CNST Consortin, Homo sapiens [Q6PJW8]

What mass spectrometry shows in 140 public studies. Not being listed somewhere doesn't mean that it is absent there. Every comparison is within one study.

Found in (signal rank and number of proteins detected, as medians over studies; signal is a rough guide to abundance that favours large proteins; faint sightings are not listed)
blood platelets: no. 380 of 2600 (4 studies, 260 to 790)
platelets: no. 620 of 3100 (7 studies, 320 to 2400)
soleus muscle: no. 1200 of 3600 (1 study)
peripheral blood mononuclear cells: no. 1800 of 6100 (4 studies, 790 to 3400)
skin fibroblasts: no. 2500 of 7300 (2 studies, 2400 to 2600)
blood: no. 1700 of 3400 (1 study)
D283 Med cells: no. 3300 of 9600 (1 study)
K029A cells: no. 2800 of 6600 (1 study)
fibroblasts (Homo sapiens with Murine respirovirus): no. 3100 of 7300 (1 study)
OCI-Ly1 cells: no. 3400 of 7900 (1 study)
NB1 cells: no. 3100 of 6700 (1 study)
occipital artery: no. 2500 of 4200 (1 study)
mesangial cells: no. 3300 of 6800 (1 study)
AML blasts: no. 2900 of 5000 (1 study)
cultured breast cell line: no. 3500 of 6900 (1 study)
leukemic stem/progenitor cells: no. 3800 of 7800 (1 study)
2-cell embryo: no. 3400 of 6100 (1 study)
MEG-01 cells: no. 3700 of 7300 (2 studies, 3300 to 4200)
HEL cells: no. 3300 of 5500 (1 study)
stem cell-derived cerebral organoids: no. 3300 of 5600 (1 study)
fibroblasts (Homo sapiens with Human betaherpesvirus 5): no. 3700 of 6900 (1 study)
MD55A3 cells: no. 4000 of 7700 (1 study)
T-ALL cells: no. 4200 of 7500 (1 study)
naive T cells: no. 3600 of 5400 (1 study)
bone marrow plasma cells: no. 3700 of 5900 (1 study)
THP-1 macrophages: no. 4100 of 7100 (1 study)
K562 cells: no. 4000 of 6500 (8 studies, middle half 3300 to 4400)
ME-1 cells: no. 3800 of 5800 (1 study)
NALM-6 cells: no. 4500 of 8100 (1 study)
NCI-H929 cells: no. 4600 of 8500 (1 study)
pleura: no. 3700 of 5500 (1 study)
THP-1 macrophages (Homo sapiens with Vaccinia virus): no. 4300 of 7200 (1 study)
mobilized peripheral blood CD34+ cells: no. 4600 of 8300 (1 study)
memory T cells: no. 3700 of 5500 (1 study)
TT cells: no. 4600 of 8100 (1 study)
MIA PaCa-2 cells: no. 4000 of 6100 (1 study)
germinal vesicle oocytes: no. 4000 of 6000 (1 study)
cancer cell lines: no. 4400 of 7300 (1 study)
MEL202 R625G-DEG cells: no. 4600 of 7900 (1 study)
iPSC-derived neurons: no. 4200 of 6600 (1 study)
HFFF-TERT fibroblasts (Homo sapiens with human cytomegalovirus): no. 4400 of 7300 (1 study)
peripheral blood leukemia cells: no. 3900 of 5800 (1 study)
1BR3-hTERT cells: no. 4500 of 7400 (1 study)
22Rv1 cells: no. 4400 of 7300 (1 study)
fibroblasts: no. 4500 of 7300 (3 studies, 3300 to 4800)
valve interstitial cells: no. 4600 of 7600 (1 study)
mesenchymal stem cells: no. 4400 of 7200 (2 studies, 4200 to 4700)
SH-SY5Y cells: no. 4800 of 8000 (6 studies, 3300 to 5600)
BE(2)-C cells: no. 4700 of 7400 (1 study)
MM.1S cells: no. 4900 of 8300 (1 study)
AML cells: no. 4400 of 6600 (1 study)
pancreatic cancer cells: no. 4300 of 6300 (1 study)
Ramos cells: no. 4500 of 6600 (1 study)
embryonic stem cells: no. 4700 of 7200 (1 study)
hTERT RPE-1 cells: no. 5000 of 7800 (2 studies, 4200 to 5800)
white matter: no. 4700 of 6900 (1 study)
A549 cells: no. 5300 of 8600 (2 studies, 4900 to 5700)
LNCaP cells: no. 5400 of 8800 (1 study)
JJN-3 cells: no. 5300 of 8400 (1 study)
BT-20 cells: no. 5200 of 8100 (1 study)
OPM-2 cells: no. 5200 of 8100 (1 study)
CD34+ hematopoietic stem/progenitor cells: no. 4800 of 7000 (1 study)
Jurkat cells: no. 5200 of 7700 (1 study)
A549 cells (Homo sapiens with Influenza A virus): no. 5500 of 8600 (1 study)
induced pluripotent stem cells: no. 5900 of 9600 (1 study)
PANC-1 cells: no. 5300 of 7800 (1 study)
NCI-H660 cells: no. 5900 of 9500 (1 study)
HT-1080 cells: no. 5700 of 8900 (1 study)
cardiac endothelial cells: no. 5600 of 8400 (1 study)
foreskin fibroblasts: no. 5800 of 9000 (1 study)
PC-3 cells: no. 5500 of 7900 (2 studies, 4800 to 6200)
SK-MEL-28 cells: no. 6400 of 11000 (1 study)
SEM cells: no. 5600 of 8100 (1 study)
MDA-MB-231 cells: no. 5800 of 8600 (2 studies, 5000 to 6500)
blood outgrowth endothelial cells: no. 5700 of 8300 (1 study)
embryoid bodies: no. 6100 of 9500 (1 study)
mammary xenograft tumor (Homo sapiens with Mus musculus): no. 5700 of 8300 (1 study)
1321N1 cells: no. 6600 of 11000 (1 study)
iPSC-derived cardiomyocytes: no. 6700 of 11000 (1 study)
liver endothelial cells: no. 5900 of 8400 (1 study)
LS180 cells: no. 7300 of 11000 (1 study)

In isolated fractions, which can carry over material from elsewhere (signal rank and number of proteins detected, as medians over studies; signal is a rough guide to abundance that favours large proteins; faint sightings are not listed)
HEK293T cells, REEP5-positive ER membrane vesicles: no. 690 of 3700 (1 study)
blood plasma, extracellular vesicles: no. 600 of 2700 (2 studies, 470 to 730)
fibroblasts, organelles: no. 1600 of 6700 (1 study)
fibroblasts, organelles (Homo sapiens with Murine respirovirus): no. 1800 of 6700 (1 study)

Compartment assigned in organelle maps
endoplasmic reticulum (UniProt gives cell membrane and Golgi): HEK293 cells, SGBS adipocytes, U2OS cells, THP-1 cells, iNeurons, A549 cells

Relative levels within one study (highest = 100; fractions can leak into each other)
HCC1569 cells 100, HCC70 cells 81, BT-549 cells 61, HCC1187 cells 59, down to SK-BR-3 cells 50
MDA-MB-157 cells 100, HCC1419 cells 85, BT-20 cells 75, T47D cells 70, down to MCF7 cells 49
MDA-MB-453 cells 100, HCC2157 cells 76, HCC1599 cells 70, MDA-MB-468 cells 64, down to BT-549 cells 54
TMD5 cells 100, MN-60 cells 80, Kasumi-2 cells 80, SUP-B15 cells 75, down to PEER cells 40
fractions of neural stem cells: whole 100, cytosol 100, nucleus 49
fractions of HEK293T cells: REEP5-positive ER membrane vesicles 100, microsomes 22, whole 8

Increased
Torin plus ATR inhibitor vs Torin alone, in cultured human cells (FamC set): 1.4-fold (n=4)
STM METTL3 inhibitor vs DMSO, in cultured human cells: 1.5-fold (n=4)
narciclasine (24 h) vs DMSO, in human HMC3 microglial cells: 1.8-fold (n=3)
elesclomol with CuCl2 vs vehicle (DMSO), in human HT-1080 fibrosarcoma cells: 1.5-fold (n=3)
PHD2 and GSTP1 double knockout vs control, in human HT29 colorectal cancer cells: 1.7-fold (n=3)
day 7 of differentiation vs day 0 iPSCs, in human Ff-I01 iPSCs differentiated into hepatocyte-like cells in 2D culture: 1.7-fold (n=3)
day 11 of differentiation vs day 0 iPSCs, in human Ff-I01 iPSCs differentiated into hepatocyte-like cells in 2D culture: 2.2-fold (n=3)
day 13 of differentiation vs day 0 iPSCs, in human Ff-I01 iPSCs differentiated into hepatocyte-like cells in 2D culture: 3.4-fold (n=3)
day 17 of differentiation vs day 0 iPSCs, in human Ff-I01 iPSCs differentiated into hepatocyte-like cells in 2D culture: 7.9-fold (n=2)
day 21 of differentiation vs day 0 iPSCs, in human Ff-I01 iPSCs differentiated into hepatocyte-like cells in 2D culture: 4.9-fold (n=3)
basal-out suspension culture vs Matrigel culture, both in differentiation medium for 6 days, in human jejunal enteroids derived from adult stem cells: 2.8-fold (n=4)
apical-out suspension culture vs Matrigel culture, both in differentiation medium for 6 days, in human jejunal enteroids derived from adult stem cells: 3-fold (n=4)
PMA vs untreated, in SNORD127-inactivated cells, in human K562 cells with SNORD127 gene inactivated: 2.7-fold (n=3)
PMA vs untreated, in SNORD91A-inactivated cells, in human K562 cells with SNORD91A gene inactivated: 2.8-fold (n=4)
differentiation day 1 (24 h) vs proliferating myoblasts (day -1), in immortalized human KM155C25 skeletal muscle satellite cells: 1.3-fold (n=3)
STARD7 shRNA knockdown vs control shRNA, in human MCF7 breast cancer cells: 2.4-fold (n=3)
tamoxifen-resistant (TAMR) cells with 4-hydroxytamoxifen vs parental cells in normal medium, in human MCF7 breast cancer cells: 1.8-fold (n=3)
E14 (1 µM, 18 h) vs DMSO, in human MM.1S multiple myeloma cells: 1.7-fold (n=4)
ALKAL2 with lorlatinib vs ALKAL2 alone, 24 h, in human NB1 neuroblastoma cells: 1.3-fold (n=2)
500 nM brequinar (7 days) vs DMSO, in human PaTu-8902 pancreatic cancer cells: 1.9-fold (n=3)
5 uM brequinar (7 days) vs DMSO, in human PaTu-8902 pancreatic cancer cells: 2.1-fold (n=3)
rosiglitazone vs DMSO (4 days), in in vitro differentiated human SGBS adipocytes: 2.1-fold (n=4)
rosiglitazone vs DMSO (8 days), in in vitro differentiated human SGBS adipocytes: 2.8-fold (n=3)
10 µM TBBPS vs DMSO (8 days), in in vitro differentiated human SGBS adipocytes: 2.1-fold (n=4)
retinoic acid then retinoic acid plus TPA in 10% FBS for 6 days vs undifferentiated, in human SH-SY5Y neuroblastoma cells: 4.2-fold (n=3)
temozolomide for 6 days vs untreated, in human U251 glioblastoma cells under continuous temozolomide treatment: 1.8-fold (n=5)
temozolomide for 10 days vs untreated, in human U251 glioblastoma cells under continuous temozolomide treatment: 1.8-fold (n=5)

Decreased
EBV infection (4 days) vs uninfected, in primary B cells isolated from human peripheral blood and cultured: 2-fold (n=3)
EBV infection (7 days) vs uninfected, in primary B cells isolated from human peripheral blood and cultured: 2.1-fold (n=3)
EBV infection (14 days) vs uninfected, in primary B cells isolated from human peripheral blood and cultured: 2.1-fold (n=3)
EBV infection (28 days) vs uninfected, in primary B cells isolated from human peripheral blood and cultured: 2.2-fold (n=3)
Torin vs DMSO, in cultured human cells (FamC set): 1.4-fold (n=4)
conversion into adipocyte-like cells vs non-converted fibroblasts, in normal human dermal fibroblasts cultured in vitro: quantified only in Fibroblasts (n=6)
gefitinib-resistant HCC827/GR vs parental HCC827, in human HCC827 lung adenocarcinoma cells: 2-fold (n=3)
cysteine-free medium vs complete medium (24 h), in human HEK293T cells: 1.9-fold (n=4)
iPSC 201B7 vs parental dermal fibroblasts, in human induced pluripotent stem cells 201B7 vs human dermal fibroblasts HDF1388 in culture: 2.3-fold (n=3)
day 7 of neuronal differentiation vs undifferentiated iPSCs, in human KOLF2.1J iPSCs differentiated into neurons in culture: 2.1-fold (n=5)
day 10 of neuronal differentiation vs undifferentiated iPSCs, in human KOLF2.1J iPSCs differentiated into neurons in culture: 1.9-fold (n=5)
imatinib-resistant ImR vs parental K562, both drug-free, in human K562 chronic myeloid leukemia cells and their imatinib-resistant derivative ImR: 1.4-fold (n=4)
long-term estrogen deprivation vs parental regular medium, in human MCF7 breast cancer cells: 1.7-fold (n=3)
palbociclib (7 days) vs DMSO, in serum-containing medium, in human MDA-MB-231 breast cancer cells: 1.5-fold (n=2)
palbociclib (7 days) vs DMSO, serum-free medium for the last 24 h, in human MDA-MB-231 breast cancer cells: 1.4-fold (n=3)
crenolanib plus HPI-1 combination vs DMSO control, in human MOLM-14 acute myeloid leukemia cells: 1.4-fold (n=3)
wheldone (1 µM, 24 h) vs DMSO, in human OV81.2 ovarian cancer cells: 1.5-fold (n=3)
long-term endurance training vs untrained, in men, in vastus lateralis skeletal muscle of adult men: 1.3-fold (n=9)
MVA infection (12 h) vs mock-infected (12 h), in PMA-differentiated human THP-1 macrophages: 1.3-fold (n=2)

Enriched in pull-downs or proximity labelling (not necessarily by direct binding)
anti-PP1 pull-down vs control IgG, mock-infected, 4 h, in co-immunoprecipitates from human foreskin fibroblasts (HFF): quantified only in PP1 mock 4 h (n=3)
anti-PP1 pull-down vs control IgG, mock-infected, 96 h, in co-immunoprecipitates from human foreskin fibroblasts (HFF): quantified only in PP1 mock 96 h (n=3)
PP1alpha pull-down vs GFP alone, in Strep-Tactin pull-downs from human HEK293 Flp-In T-REx cells stably expressing Strep-HA tagged bait proteins: quantified only in PP1alpha bait (n=3)
PPP1CA-FLAG pull-down (non-targeting siRNA) vs empty FLAG vector, in anti-FLAG pull-downs from human HEK293T cells: quantified only in PPP1CA siCTRL (n=3)
TurboID-TMEM120A vs TurboID-NES, in streptavidin pull-downs from ER membrane fractions of human HEK293T cells treated with oleic acid: 6.5-fold (n=3)
IRE1α-TurboID vs V5-TurboID control, both with DMSO, in streptavidin pull-downs of biotinylated proteins from human HMC-1.2 mast cell leukemia cells expressing IRE1α-TurboID vs streptavidin pull-downs of biotinylated proteins from human HMC-1.2 mast cell leukemia cells expressing V5-TurboID: quantified only in IRE1a DMSO (n=3)
IRE1α-TurboID vs V5-TurboID control, both with tunicamycin, in streptavidin pull-downs of biotinylated proteins from human HMC-1.2 mast cell leukemia cells expressing IRE1α-TurboID vs streptavidin pull-downs of biotinylated proteins from human HMC-1.2 mast cell leukemia cells expressing V5-TurboID: 4.9-fold (n=3)
IRE1β-TurboID vs V5-TurboID control, both with DMSO, in streptavidin pull-downs of biotinylated proteins from human HMC-1.2 mast cell leukemia cells expressing IRE1β-TurboID vs streptavidin pull-downs of biotinylated proteins from human HMC-1.2 mast cell leukemia cells expressing V5-TurboID: quantified only in IRE1b DMSO (n=3)
IRE1β-TurboID vs V5-TurboID control, both with tunicamycin, in streptavidin pull-downs of biotinylated proteins from human HMC-1.2 mast cell leukemia cells expressing IRE1β-TurboID vs streptavidin pull-downs of biotinylated proteins from human HMC-1.2 mast cell leukemia cells expressing V5-TurboID: 3.4-fold (n=3)
APEX2-ULK1-K46I vs APEX2 alone, both tethered to mitochondria, in APEX2 proximity-labelling streptavidin pull-downs from human U2OS Flp-In T-REx cells expressing mitochondria-anchored FRB-FIS1: 3.2-fold (n=3)

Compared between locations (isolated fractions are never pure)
membrane/organelle fraction vs cytosol, resting cells, in Homo sapiens CD4+ T cells: 3.6-fold higher (n=3)
microsomes vs cell lysate, in human HEK293T cells expressing cleavable epitope-tagged REEP5: 2.6-fold higher (n=3)
nucleus vs whole cell input, in human neural stem cells: 1.9-fold lower (n=4)
nucleus vs cytosol, in human neural stem cells: 2.1-fold lower (n=4)

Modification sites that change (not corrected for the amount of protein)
S293 phosphorylation (Q6PJW8): 10% serum (10 min) vs untreated, in human HaCaT cells: 23-fold higher (n=4)
S293 phosphorylation (Q6PJW8): 10% serum (10 min) vs untreated, in human MIA PaCa-2 cells: 3.1-fold higher (n=4)
S293 phosphorylation (Q6PJW8): 10% serum (10 min) vs untreated, in human ML-1 cells: 2.4-fold higher (n=4)
S293 phosphorylation (Q6PJW8): z-VAD-FMK added to carfilzomib vs carfilzomib alone, in human MM.1S multiple myeloma cells: 2.4-fold higher (n=3)
S436 phosphorylation (Q6PJW8): 30 min anti-IgM stimulation vs unstimulated, both with DMSO solvent, in human BL-2 Burkitt lymphoma cells: 1.7-fold higher (n=2)
S436 phosphorylation (Q6PJW8): 10% serum (10 min) vs untreated, in human BT-474 cells: 5.1-fold higher (n=4)
S436 phosphorylation (Q6PJW8): 10% serum (10 min) vs untreated, in human DLD-1 cells: 20-fold higher (n=4)
S436 phosphorylation (Q6PJW8): 10% serum (10 min) vs untreated, in human HepG2 cells: 3.4-fold higher (n=4)
T294 phosphorylation (Q6PJW8): CRP-XL (10 µg/ml, 5 min) vs resting, in washed blood platelets from healthy adult volunteers: 2.7-fold higher (n=5)
T294 phosphorylation (Q6PJW8): 10% serum (10 min) vs untreated, in human HaCaT cells: 15-fold higher (n=4)